# Metabolites in mycelium of Beauveria bassiana strain Bov3 grown on Sabouraud agar

Beauveria bassiana is an entomopathogenic fungus that infects insects through the cuticle and is widely used as a biocontrol agent. Strain Bov3 was grown alone on Sabouraud agar for 14 days at 28 °C in darkness. Scraped mycelium was frozen, ground, extracted with methanol, chloroform and water, and profiled by gas chromatography–mass spectrometry, with identities assigned from a spectral library.

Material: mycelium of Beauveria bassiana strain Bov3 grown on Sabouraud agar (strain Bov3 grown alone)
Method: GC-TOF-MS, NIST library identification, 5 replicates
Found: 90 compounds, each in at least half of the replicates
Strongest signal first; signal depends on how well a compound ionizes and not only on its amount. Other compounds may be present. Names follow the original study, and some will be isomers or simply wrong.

Mannitol; Glutamine; Alanine; Pyroglutamic acid; Ribitol; Galactose: detected in 4 of 5; Aspartic acid; 3-Deoxyhexitol; Serine; Glucose; Citric acid; Erythritol: detected in 4 of 5; Glycine; Lysine; Threonine; Myo-inositol 1-phosphate.
Glycerol 3-phosphate; Asparagine; GABA; Succinic acid: detected in 4 of 5; N-Acetylglucosamine; Glycerol: detected in 3 of 5; Valine; Proline; Glutamic acid; Malic acid; Leucine: detected in 4 of 5; Isoleucine; Phenylalanine; Cystathionine; myo-Inositol; Tyrosine.
Galactaric acid; Ornithine; Palmitic acid; MG 16:0; Fumaric acid; Tryptophan; Linoleic acid; Uracil; Xanthine; Gulonic acid: detected in 4 of 5; Histidine; Adenosine; Lyxose; Monostearin; Putrescine; Sorbitol: detected in 4 of 5.
2-Deoxy-erythro-pentonic acid: detected in 4 of 5; Cysteine; Lactic acid; Fructose: detected in 4 of 5; 2-Hydroxyglutaric acid: detected in 4 of 5; Uridine; Gluconic acid phosphate: detected in 4 of 5; Talose: detected in 4 of 5; Methyl galactoside: detected in 4 of 5; Val-Leu: detected in 4 of 5; Glyceric acid; Pipecolic acid: detected in 4 of 5; Fucose: detected in 4 of 5; Hexose phosphate; 1,3-Butanediol; 5-Hydroxypipecolic acid.
Glyceryl glycoside; Homocystine (tentative); 2-Phosphoglyceric acid: detected in 3 of 5; Inosine: detected in 4 of 5; Norleucine: detected in 3 of 5; Leucyl-Glycine: detected in 4 of 5; Deoxyadenosine; Ribonic acid: detected in 4 of 5; Valyl-Valine: detected in 4 of 5; Acetic acid; 1-Deoxypentitol: detected in 4 of 5; Aminomalonic acid: detected in 4 of 5; 5-Methyluridine: detected in 3 of 5; Pyruvic acid: detected in 3 of 5; Methyl phosphate: detected in 4 of 5; Xylose.
2-Pyrrolidinone; 4-Hydroxybutyric acid: detected in 4 of 5; Heptadecanoic acid: detected in 3 of 5; Pseudouridine: detected in 4 of 5; Ethyl glucoside: detected in 3 of 5; Cystine: detected in 3 of 5; Homoserine: detected in 3 of 5; Methylmaleic acid: detected in 4 of 5; Gluconic acid: detected in 3 of 5; N-Methylprolinol: detected in 3 of 5.

Mannitol heads the list, a typical major polyol of fungal mycelium, followed by glutamine and other free amino acids. Ribitol and erythritol are also prominent. Some pyroglutamic acid may arise from glutamine cyclizing during sample derivatization.